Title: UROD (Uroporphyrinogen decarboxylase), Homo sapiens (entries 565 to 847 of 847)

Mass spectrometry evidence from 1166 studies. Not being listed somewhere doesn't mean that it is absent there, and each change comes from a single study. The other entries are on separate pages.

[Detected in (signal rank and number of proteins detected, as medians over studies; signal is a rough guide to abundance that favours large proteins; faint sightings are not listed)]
Calu-3 cells: #2900 of 7400 (2 studies, 2100 to 3800)
ACHN cells: #2000 of 3400 (1 study)
urinary bladder: #2300 of 4600 (1 study)
mammary xenograft tumor (Homo sapiens with Mus musculus): #3100 of 8100 (1 study)
H1975 cells: #1900 of 3000 (1 study)
Burkitt lymphoma tumor: #2400 of 4900 (1 study)
ovarian clear cell carcinoma cells: #2700 of 6100 (1 study)
A549 cells (Homo sapiens with Human adenovirus C serotype 5): #2600 of 5600 (1 study)
T47D cells: #2100 of 3800 (5 studies, 1500 to 3400)
GP2d cells: #2700 of 6200 (1 study)
SeAx cells: #2000 of 3500 (1 study)
peripheral blood mononuclear cells: #2700 of 6100 (4 studies, 1200 to 4100)
coronary artery smooth muscle cells: #2100 of 3800 (1 study)
HPAC cells: #2700 of 6100 (1 study)
prostate cancer cells: #3200 of 8400 (2 studies, 2000 to 4400)
2-cell embryo: #2700 of 6100 (1 study)
NCI-H292 cells: #2700 of 6000 (1 study)
NLF cells: #2100 of 3600 (1 study)
HFFF-TERT fibroblasts (Homo sapiens with Human betaherpesvirus 5): #2900 of 7000 (2 studies, 2000 to 3900)
left ventricle myocardium: #1800 of 2700 (2 studies)
OE33 cells: #2600 of 5500 (1 study)
H1944 cells: #1800 of 2700 (1 study)
A549-hACE2 cells (Homo sapiens with Severe acute respiratory syndrome coronavirus 2): #2900 of 6700 (1 study)
liver spheroids: #2700 of 5900 (1 study)
MDA-MB-415 cells: #2200 of 4000 (1 study)
dermal microvascular endothelial cells: #2900 of 6700 (2 studies, 1800 to 4000)
HSB-2 cells: #2000 of 3300 (1 study)
Flp-In T-REx 293 cells: #3200 of 8300 (1 study)
LOUCY cells: #2100 of 3600 (1 study)
aortic valve: #2200 of 3800 (1 study)
heart left ventricle: #2900 of 6800 (2 studies, 2200 to 3600)
KBM-7 cells: #3100 of 7500 (1 study)
OKF6/TERT1 cells: #2300 of 4100 (1 study)
MEL202 R625G-DEG cells: #3200 of 7900 (1 study)
colon mucosa: #2200 of 3700 (4 studies, 1500 to 2800)
exocrine pancreas parenchyma: #2700 of 5900 (1 study)
skin: #2100 of 3400 (9 studies, middle half 1400 to 2200)
ovarian carcinoma: #2400 of 4400 (1 study)
substantia nigra: #2500 of 5000 (2 studies, 2000 to 3100)
left atrium: #2600 of 5300 (1 study)
MOLT-16 cells: #2100 of 3400 (1 study)
LNCaP AI cells: #3000 of 6700 (1 study)
urothelial tumor cells: #2200 of 3700 (1 study)
bone marrow stromal stem cells: #2200 of 3700 (1 study)
HGEK-16 gingival keratinocytes (Homo sapiens with Aggregatibacter actinomycetemcomitans): #2100 of 3300 (1 study)
OV231 cells: #3100 of 7200 (1 study)
MRC-5 cells: #2500 of 4700 (2 studies, 2000 to 3000)
CD4+ CAR-T cells: #2600 of 5100 (1 study)
low-grade serous ovarian carcinoma cell lines: #2700 of 5500 (1 study)
chronic lymphocytic leukemia cells: #2300 of 4000 (2 studies, 1800 to 2900)
thoracic aorta: #3000 of 6800 (1 study)
paraganglioma: #2200 of 3500 (1 study)
WaGa cells (Homo sapiens with Merkel cell polyomavirus): #2400 of 4200 (1 study)
RH36 cells: #2400 of 4300 (1 study)
cardiac microtissue: #2100 of 3300 (1 study)
A549 cells (Homo sapiens with Influenza B virus): #2700 of 5300 (1 study)
cervical squamous cell carcinoma cells: #3000 of 6300 (1 study)
CHME3 cells: #2300 of 3800 (1 study)
anterior lens capsule: #2800 of 5500 (1 study)
OMM2.3 cells: #2200 of 3300 (1 study)
MRC-5 cells (Homo sapiens with Simian adenovirus Y25 with Severe acute respiratory syndrome coronavirus 2): #2900 of 5900 (1 study)
ALL-SIL cells: #2200 of 3300 (1 study)
intestinal organoid monolayers (Homo sapiens with microbial community): #3000 of 6300 (1 study)
breast tumor: #2500 of 4400 (4 studies, 1500 to 3300)
intestinal epithelial cell monolayers: #2800 of 5500 (1 study)
MOLT-4 cells: #2900 of 5600 (2 studies)
luminal progenitor cells: #2900 of 5800 (1 study)
MCF7-TR cells: #2200 of 3100 (1 study)
entorhinal cortex: #2700 of 4800 (1 study)
giant cell tumor of bone cells: #3300 of 7000 (1 study)
SNU-C5 cells (Homo sapiens with Escherichia coli): #3700 of 9100 (1 study)
A549 cells (Homo sapiens with Influenza A virus): #3300 of 7100 (4 studies, 1900 to 5700)
iPSC-derived neural cells: #3600 of 8300 (1 study)
colorectal cancer organoids: #3100 of 6300 (2 studies, 2400 to 3800)
osteosarcoma cells: #3300 of 7100 (1 study)
right atrium: #2900 of 5200 (2 studies, 2600 to 3100)
soleus muscle: #2400 of 3600 (1 study)
blood neutrophils: #2600 of 4200 (4 studies, 1300 to 3100)
femoral artery: #2400 of 3600 (1 study)
neutrophils: #2800 of 5000 (1 study)
nasal epithelium ALI culture: #2600 of 4300 (1 study)
ABC-1 cells: #2300 of 3300 (1 study)
LS1034 cells: #3600 of 7900 (1 study)
SNU-C5 cells: #3600 of 8000 (1 study)
CuFi-5 cells: #2500 of 3700 (1 study)
articular chondrocytes: #3400 of 7200 (1 study)
right atrial appendage: #2500 of 3900 (1 study)
esophagus: #2600 of 3900 (2 studies, 1200 to 3900)
Panc 10.05 cells: #3000 of 5500 (1 study)
HCCLM3 cells: #3100 of 5800 (1 study)
SNU-423 cells: #3300 of 6600 (1 study)
KM12L4a cells: #3100 of 5600 (1 study)
cerebral cortex: #3100 of 5600 (3 studies, 2300 to 3400)
GSC456 glioblastoma stem cells: #3400 of 7000 (1 study)
KM12C cells: #3400 of 6800 (1 study)
HFF cells infected with parasites (Toxoplasma gondii with Homo sapiens): #2600 of 4000 (1 study)
Caco-2 cells (Homo sapiens with Severe acute respiratory syndrome coronavirus 2): #3000 of 5100 (4 studies, 2400 to 3500)
urothelial tumoroids: #2600 of 3800 (1 study)
Capan-2 cells: #2900 of 4900 (1 study)
pleura: #3100 of 5500 (1 study)
nasal epithelium ALI culture (Homo sapiens with Severe acute respiratory syndrome coronavirus 2): #2800 of 4300 (1 study)
Hep3B2.1-7 cells: #3400 of 6600 (1 study)
CD4+CCR6+ T cells: #3000 of 5000 (1 study)
breast: #3300 of 5900 (3 studies, 1400 to 4100)
NCI-H1568 cells: #3700 of 7200 (1 study)
iPSC-derived retinal pigment epithelium: #3800 of 7600 (1 study)
pancreatic stroma: #3200 of 5300 (1 study)
astrocytes (Homo sapiens with Severe acute respiratory syndrome coronavirus 2): #3300 of 5600 (1 study)
dentate gyrus: #3100 of 4900 (1 study)
blastocyst: #3400 of 5800 (1 study)
THP-1 macrophages (Homo sapiens with Vaccinia virus): #3800 of 7200 (1 study)
SK-BR-3 cells: #3000 of 4500 (2 studies, 2100 to 3900)
kidney tubules: #3200 of 5000 (1 study)
A549 cells (Homo sapiens with Simian adenovirus Y25 with Severe acute respiratory syndrome coronavirus 2): #3600 of 6400 (1 study)
cultured breast cell line: #3800 of 6900 (1 study)
BT-20 cells: #3500 of 6000 (2 studies, 1900 to 5200)
KM12SM cells: #3700 of 6700 (1 study)
astrocytes (Homo sapiens with Human immunodeficiency virus 1 with Severe acute respiratory syndrome coronavirus 2): #3400 of 5600 (1 study)
placenta barrier model: #3900 of 7000 (1 study)
induced hepatocytes: #3600 of 5900 (1 study)
hippocampus: #3300 of 4800 (3 studies, 2100 to 3700)
proximal tubular epithelial cells: #3900 of 6400 (1 study)
PEO1 cells: #3900 of 6300 (1 study)
synovial membrane: #4100 of 7000 (1 study)
mesangial cells: #4200 of 6800 (1 study)
stem cell-derived cerebral organoids: #3900 of 5600 (1 study)
valve interstitial cells: #4600 of 7600 (1 study)
HaCaT cells (Homo sapiens with Human alphaherpesvirus 1): #4400 of 6600 (1 study)
TIG-3 cells: #4500 of 6700 (1 study)
Mast97 cells: #5200 of 8700 (1 study)
metastatic pancreatic ductal adenocarcinoma tumor: #4700 of 7000 (1 study)
Huh7 cells (Homo sapiens with MERS coronavirus): #4700 of 6900 (1 study)
KCNR cells: #5500 of 8700 (1 study)
SEM cells: #5300 of 8100 (1 study)
D283 Med cells: #5900 of 9600 (1 study)
iPSC-derived dopaminergic neurons: #6100 of 8800 (1 study)

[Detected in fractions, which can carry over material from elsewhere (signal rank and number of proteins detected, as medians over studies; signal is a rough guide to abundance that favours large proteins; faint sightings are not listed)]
blood, depleted of abundant proteins: #140 of 1100 (1 study)
HEK293 cells, culture medium: #180 of 1300 (1 study)
MEG-01 cells, secretome: #340 of 2300 (1 study)
MDS-L cells, nucleus: #370 of 2400 (1 study)
SW480 cells, culture medium: #540 of 5100 (1 study)
HEK293 cells, cytosol: #460 of 3500 (1 study)
THP-1 cells, culture medium: #370 of 2000 (1 study)
HEK293F cells, cytoplasm: #650 of 5700 (1 study)
IMR-90 cells, insoluble fraction: #780 of 7300 (1 study)
K562 cells, extracellular vesicles: #390 of 1700 (2 studies, 330 to 460)
umbilical vein endothelial cells, mitochondria (Homo sapiens with Acinetobacter baumannii): #480 of 2600 (1 study)
HUVEC, culture medium: #530 of 3100 (1 study)
RKO cells, culture medium: #470 of 2200 (1 study)
MDA-MB-231 cells, sheddome supernatant: #480 of 2100 (1 study)
MDA-MB-231 cells, cytosol: #690 of 4200 (1 study)
K562 cells, NP-40-soluble fraction: #780 of 5400 (1 study)
foreskin fibroblasts, cytoplasm: #860 of 5900 (1 study)
glioblastoma cells, culture medium: #550 of 2300 (2 studies, 450 to 640)
HEK293 cells, soluble fraction: #780 of 4200 (1 study)
MDA-MB-231 cells, culture medium: #620 of 2700 (1 study)
MIA PaCa-2 cells, soluble fraction: #560 of 2000 (1 study)
fibroblasts, cytosol: #1000 of 6100 (1 study)
LS1034 cells, culture medium: #1000 of 5700 (1 study)
fibroblasts, cytosol (Homo sapiens with Murine respirovirus): #1100 of 5900 (1 study)
HCT116 cells, cytoplasm: #890 of 3200 (1 study)
engineered vascular tissue, soluble extract: #1400 of 8100 (1 study)
angular gyrus, sarkosyl-insoluble fraction: #1100 of 4000 (1 study)
naive pluripotent stem cells, chromatin: #1300 of 5600 (1 study)
lung cancer cell lines, culture medium: #1200 of 4100 (1 study)

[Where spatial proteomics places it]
cytosol: U2OS cells, NCI-H2009 cells, Flp-In 293 cells, HEK293 cells, SGBS adipocytes, SGBS preadipocytes, iNeurons, iPSC-CMs, CFBE41o- cells, A549 cells

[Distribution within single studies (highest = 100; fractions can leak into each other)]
pleura cancer cell lines 100, kidney cancer cell lines 83, autonomic ganglia cancer cell lines 82, haematopoietic and lymphoid cancer cell lines 76, down to upper aerodigestive tract cancer cell lines 38
HCC70 cells 100, BT-549 cells 86, HCC1937 cells 72, HCC1187 cells 71, down to LCC2 cells 50
MDA-MB-157 cells 100, HCC38 cells 85, T47D cells 71, CAL-51 cells 67, down to HCC1419 cells 45
SET-2 cells 100, HEL92.1.7 cells 65, UT-7 cells 34, KG-1a cells 14, down to RS4;11 cells 4
COR-L24 cells 100, KYSE-270 cells 48, TT cells 37, SU.86.86 cells 23
SK-N-AS cells 100, HEK293T cells 76, CAL-33 cells 56, Jurkat cells 49
adipocytes 100, white adipose tissue 55, stromal vascular fraction 32
HuH-1 cells 100, HuH-6 cells 92, HepG2 cells 90, Huh7 cells 82, down to HLE cells 49
K562 cells 100, NCI-H2030 cells 42, SK-MEL-147 cells 40, BLM cells 38, down to MCF7 cells 10
MIA PaCa-2 cells 100, PANC-1 cells 36, HPAC cells 27, SW1990 cells 26, down to Panc 10.05 cells 20
K562 cells 100, U2OS cells 48, HEK293 cells 42, RKO cells 40, down to A549 cells 5
HuH-1 cells 100, Huh-6 cells 92, HepG2 cells 90, Huh7 cells 81, down to PH5CM-LTb1 cells 44
NCI-H23 cells culture medium 100, NCI-H1975 cells culture medium 84, NCI-H1437 cells culture medium 28
CaOV3 cells 100, KURAMOCHI cells 96, ES-2 cells 91, OVSAHO cells 52, down to A2780 cells 36
bone marrow reticulocytes 100, reticulocytes 85, red blood cells 19
fractions of neural stem cells: cytosol 100, whole 81, nucleus 21
MOLM-16 cells 100, K562 cells 65, NOMO-1 cells 10
MDA-MB-231 cells 100, BT-549 cells 55, MCF10A cells 28
fractions of MDA-MB-231 cells: large extracellular vesicles 100, small extracellular vesicles 62, blebbisomes 56, motile vesicles 49

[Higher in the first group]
BT-549 triple-negative breast cancer cells vs non-tumorigenic MCF-10A cells — human BT-549 breast cancer cells vs human MCF-10A breast epithelial cells — 1.9-fold (n=9)
SARS-CoV-2 infection (24 h) vs mock — human Calu-3 cells — 1.4-fold (n=3)
day 120 vs day 0 of differentiation — human cerebral organoids derived from stem cells — 1.4-fold (n=4)
rosiglitazone vs solvent control — adipocytes differentiated in culture from stromal vascular fraction cells of human subcutaneous adipose tissue — 1.6-fold (n=7)
invasive carcinoma vs FOXJ1-negative epithelium — laser-microdissected epithelial cells from human fallopian tube lesions and high-grade serous carcinoma — 1.5-fold (n=6)
day 11 vs day 7 of culture — human hematopoietic stem cells cultured ex vivo — 2.7-fold (n=4)
ATP6V1E1 knockdown vs non-targeting control — lysosomes isolated by Lyso-IP from human K562 CRISPRi cells (total lysosomal extract) — 1.9-fold (n=3)
MDA-MB-231 triple-negative breast cancer cells vs non-tumorigenic MCF-10A cells — human MDA-MB-231 breast cancer cells vs human MCF-10A breast epithelial cells — 3.4-fold (n=9)
Plasmax vs DMEM culture medium — human MDA-MB-231BR breast cancer cells — quantified only in Plasmax (n=3)
5 uM brequinar (7 days) vs DMSO — human PaTu-8902 pancreatic cancer cells — 1.3-fold (n=3)
PC3 prostate cancer cells vs benign RWPE-1 cells, both in MEM — human PC3 prostate cancer cells vs human RWPE-1 benign prostate epithelial cells — 1.9-fold (n=3)
STAU1 knockdown vs control — human RD embryonal rhabdomyosarcoma cells — 1.8-fold (n=3)
2 days after wounding vs 1 day after wounding — full-thickness skin biopsies from leg wounds of healthy older adults — 1.4-fold (n=14)
7 days after wounding vs 1 day after wounding — full-thickness skin biopsies from leg wounds of healthy older adults — 1.4-fold (n=14)
postoperative leakage vs no leakage, day 1 after surgery — postoperative abdominal drain fluid from patients after pancreatic surgery — 2-fold (n=14)
early-onset Alzheimer's disease vs age-matched cognitively unimpaired younger controls — post-mortem middle temporal lobe grey matter from human donors — 2-fold (n=11)
reconditioning with whole blood vs decellularized — tissue-engineered human veins — 3.4-fold (n=15)
TA shRNA knockdown vs no knockdown, both with doxycycline for 9 days — human WaGa Merkel cell carcinoma cells — 1.5-fold (n=3)

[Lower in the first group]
term vs second trimester gestation — extracellular vesicles isolated from human amniotic fluid — 3.6-fold (n=6)
INCB054329 vs vehicle in DSP-corrected organoids — human pluripotent stem cell-derived cardiac organoids (DM-matured) with corrected DSP gene — 2.3-fold (n=4)
colorectal adenocarcinoma vs matched benign colonic mucosa — colorectal adenocarcinoma tissue of colorectal cancer patients vs colonic mucosa of colorectal cancer patients — 1.7-fold (n=15)
30 days of differentiation vs undifferentiated stem cells — human neocortex-derived neuroepithelial stem cell cultures — 2.3-fold (n=3)
60 days of differentiation vs undifferentiated stem cells — human neocortex-derived neuroepithelial stem cell cultures — 2.8-fold (n=3)
90 days of differentiation vs undifferentiated stem cells — human neocortex-derived neuroepithelial stem cell cultures — 2.2-fold (n=3)
120 days of differentiation vs undifferentiated stem cells — human neocortex-derived neuroepithelial stem cell cultures — 2.3-fold (n=2)
neoplastic parenchyma vs histologically healthy acinar parenchyma — microdissected parenchymal regions of pancreas from pancreatic ductal adenocarcinoma patients — 1.6-fold (n=9)
AAV5 triple transfection (72 h) vs mock transfection — human FreeStyle 293-F (HEK293) suspension cells — 1.6-fold (n=3)
chronic heat stress 39 °C for 1 day vs 37 °C, wild type — human HEK293T cells — 1.6-fold (n=3)
15 µM BI8626 (24 h) vs DMSO vehicle — human HEK293T cells — 2.2-fold (n=4)
day 12 of HC3X differentiation vs day 0 undifferentiated — human induced pluripotent stem cells undergoing hepatogenic differentiation — 1.6-fold (n=4)
narciclasine (24 h) vs DMSO — human HMC3 microglial cells — 1.6-fold (n=3)
Torin2 (24 h) vs DMSO — human HMC3 microglial cells — 2.1-fold (n=3)
induced hepatocytes vs iPSCs, both control — induced hepatocytes differentiated from human iPSCs in culture vs human induced pluripotent stem cells — 2.2-fold (n=5)
Ngn2-induced neurons (18 days) vs hiPSCs — human hiPSC-derived Ngn2-induced neurons vs human hiPSCs — 28-fold (n=2)
day 12 vs day 0 of neuronal differentiation — H9 human embryonic stem cells differentiating into induced neurons by NGN2 induction — 1.3-fold (n=2)
9 days of differentiation vs undifferentiated iPSCs — human iPSC-derived NGN2-induced glial-free excitatory neurons (igNeurons) differentiated from iPSCs — 2-fold (n=3)
day 15 vs day 9 of differentiation — human iPSC-derived NGN2-induced glial-free excitatory neurons (igNeurons) differentiated from iPSCs — 3-fold (n=3)
day 40 neurons vs undifferentiated iPSCs — human iPSC-derived NGN2-induced glial-free excitatory neurons (igNeurons) differentiated from iPSCs — 14-fold (n=3)
day 7 of neuronal induction vs undifferentiated iPSCs — human iPSC-derived cells carrying doxycycline-inducible NGN2, cultured feeder-free — 1.7-fold (n=3)
day 14 of neuronal induction vs undifferentiated iPSCs — human iPSC-derived cells carrying doxycycline-inducible NGN2, cultured feeder-free — 2.9-fold (n=3)
day 60 vs day 5 of maturation, wild type — human iPSC-derived cardiomyocytes — 2.2-fold (n=3)
day 17 of differentiation vs day 0 — human induced pluripotent stem cells differentiated into keratinocytes in culture — 1.5-fold (n=5)
day 7 of neuronal differentiation vs undifferentiated iPSCs — human KOLF2.1J iPSCs differentiated into neurons in culture — 2.3-fold (n=5)
day 10 of neuronal differentiation vs undifferentiated iPSCs — human KOLF2.1J iPSCs differentiated into neurons in culture — 1.7-fold (n=5)
day 14 of neuronal differentiation vs undifferentiated iPSCs — human KOLF2.1J iPSCs differentiated into neurons in culture — 2.4-fold (n=5)
day 21 of neuronal differentiation vs undifferentiated iPSCs — human KOLF2.1J iPSCs differentiated into neurons in culture — 2.8-fold (n=5)
day 28 of neuronal differentiation vs undifferentiated iPSCs — human KOLF2.1J iPSCs differentiated into neurons in culture — 3.3-fold (n=5)
day 5 vs day 3 of doxycycline-induced NGN3 differentiation — human NGN3-inducible iPSC-derived neurons (NGN3m line) differentiated in culture — 1.6-fold (n=3)
day 7 of differentiation vs day 0 iPSCs — human Ff-I01 iPSCs differentiated into hepatocyte-like cells in 2D culture — 1.6-fold (n=3)
day 9 of differentiation vs day 0 iPSCs — human Ff-I01 iPSCs differentiated into hepatocyte-like cells in 2D culture — 2-fold (n=3)
day 11 of differentiation vs day 0 iPSCs — human Ff-I01 iPSCs differentiated into hepatocyte-like cells in 2D culture — 3.1-fold (n=3)
day 13 of differentiation vs day 0 iPSCs — human Ff-I01 iPSCs differentiated into hepatocyte-like cells in 2D culture — 3.4-fold (n=3); this study has 2 more such comparisons
differentiation day 3 (72 h) vs proliferating myoblasts (day -1) — immortalized human KM155C25 skeletal muscle satellite cells — 1.5-fold (n=3)
differentiation day 4 (96 h) vs proliferating myoblasts (day -1) — immortalized human KM155C25 skeletal muscle satellite cells — 1.7-fold (n=3)
MALAT1 knockdown vs negative control — human LM3 hepatocellular carcinoma cells — 1.7-fold (n=3)
palbociclib (7 days) vs DMSO, in serum-containing medium — human MDA-MB-231 breast cancer cells — 1.4-fold (n=2)
palbociclib (7 days) vs DMSO, serum-free medium for the last 24 h — human MDA-MB-231 breast cancer cells — 1.3-fold (n=3)
M1 polarization (LPS + IFN-gamma) vs M2 polarization (IL-4 + IL-13) — in vitro polarized macrophages derived from blood monocytes of healthy donors — 1.9-fold (n=3)
CAF-induced MDSC vs immature dendritic cells — monocyte-derived myeloid cells from healthy human blood donors — 2-fold (n=3)
DNMT3L knockout vs wild type — chromatin-enriched fraction of human H9 naive pluripotent stem cells — 1.6-fold (n=3)
long-term zinc treatment vs untreated — human PC-3 prostate cancer cells — 1.7-fold (n=3)
signet ring carcinoma cells vs non-cancerous epithelial cells — laser-microdissected cells from formalin-fixed prostate tissue of a patient with signet ring cell carcinoma — 2-fold (n=3)
erythrocytes vs circulating reticulocytes — human erythrocytes isolated from peripheral blood vs human circulating reticulocytes isolated from peripheral blood — 3.9-fold (n=4)
day 18 vs day 0 of neuronal induction, 3D culture — human ReNcell neural stem cells differentiated into neurons — 1.4-fold (n=2)
vemurafenib-resistant vs vemurafenib-sensitive parental cells — human RKO colon carcinoma cells — 1.6-fold (n=7)
palbociclib 6 days vs 2 days — human RPE1 cells arrested in G1 with palbociclib — 1.3-fold (n=3)
10 µM TBBPA vs DMSO (8 days) — in vitro differentiated human SGBS adipocytes — 1.7-fold (n=4)
10 µM TCBPA vs DMSO (8 days) — in vitro differentiated human SGBS adipocytes — 1.5-fold (n=4)
retinoic acid in 10% FBS for 6 days vs undifferentiated — human SH-SY5Y neuroblastoma cells — 1.6-fold (n=3)
MZ1-resistant vs parental — human SUM159 breast cancer cells — 2.1-fold (n=4)
oxaliplatin vs untreated, both with OGT knockdown — human SW620 colorectal cancer cells — 5.6-fold (n=3)

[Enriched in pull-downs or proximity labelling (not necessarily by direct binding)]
GFP-USP11(C318S) pull-down vs GFP alone — anti-GFP pull-downs from human 293 cells — quantified only in USP11 C318S (n=3)
alkyne probe ABP816 pull-down vs DMSO — streptavidin pull-downs of probe-labelled HEK293 cell lysate — quantified only in Probe ABP816 (n=3)
AMP-Rlig1 pull-down vs bead control, menadione-treated cells — pull-downs with recombinant AMP-Rlig1 from lysates of human HEK293 Rlig1-knockout cells vs pull-downs with beads alone from lysates of human HEK293 Rlig1-knockout cells — quantified only in AMP-Rlig1 (n=3)

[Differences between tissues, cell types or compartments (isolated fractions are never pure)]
primary adipocytes vs stromal vascular fraction — Homo sapiens — 2.5-fold higher (n=7)
density fraction 4 (endo-lysosomal-enriched EVs) vs fraction 1 (plasma membrane-enriched EVs) — extracellular vesicles isolated by density gradient from postmortem brain tissue of individuals with Alzheimer's disease — 2.3-fold lower (n=8)
density fraction 8 vs fraction 1 — extracellular vesicles isolated by density gradient from postmortem brain tissue of individuals with Alzheimer's disease — 3.4-fold lower (n=5)
nucleus vs cytosol, resting cells — Homo sapiens CD4+ T cells — 4.4-fold lower (n=3)
membrane/organelle fraction vs cytosol, resting cells — Homo sapiens CD4+ T cells — 2.7-fold lower (n=3)
cortical plate vs ventricular zone — microdissected layers of human developing neocortex — 2.6-fold lower (n=4, technical repeats)
nucleus vs cytoplasm in mock-infected cells — Homo sapiens cultured cells — 20-fold lower (n=4)
supermeres vs extracellular vesicle pellet, 2D culture — conditioned medium of human DiFi colorectal cancer cells — 6-fold higher (n=3)
supermeres vs extracellular vesicle pellet, 3D culture — conditioned medium of human DiFi colorectal cancer cells — 3.6-fold lower (n=3)
embryonic stem cells vs foreskin fibroblasts — Homo sapiens — 1.5-fold lower (n=3)
fibroblasts vs iPSCs — Homo sapiens — 1.3-fold higher (n=3)
nuclear fraction vs cytoplasmic fraction — Homo sapiens HEK293F cells — 8-fold lower (n=4)
HepG2 cells vs PH5CH hepatocytes — Homo sapiens — 1.8-fold higher (n=3)
HUVECs vs iPSCs — Homo sapiens — 1.9-fold higher (n=3)
KURAMOCHI vs OVSAHO cells — Homo sapiens — 1.7-fold higher (n=6)
KURAMOCHI vs NIHOVCAR3 cells — Homo sapiens — 1.9-fold higher (n=6)
liver sinusoidal endothelial cells vs hepatocytes — Homo sapiens — 2.3-fold higher (n=3)
low-density vs normal-density neutrophils, both from G-CSF-treated donors — Homo sapiens — 4.4-fold higher (n=6)
nucleus vs whole cell input — human neural stem cells — 4-fold lower (n=4)
nucleus vs cytosol — human neural stem cells — 4.8-fold lower (n=4)
hSYN1::dTomato+ neurons vs SOX2::EGFP+ progenitors at day 40 — Homo sapiens — 1.6-fold lower (n=3)
red blood cells vs dermal interstitial fluid — Homo sapiens — 20-fold higher (n=5)

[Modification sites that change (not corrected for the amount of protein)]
S61 phosphorylation (P06132): 10% serum (10 min) vs untreated — human cardiac myocytes (HCM) in culture — 7.2-fold lower (n=4)
S61 phosphorylation (P06132): 10% serum (10 min) vs untreated — human ML-1 cells — 2-fold lower (n=4)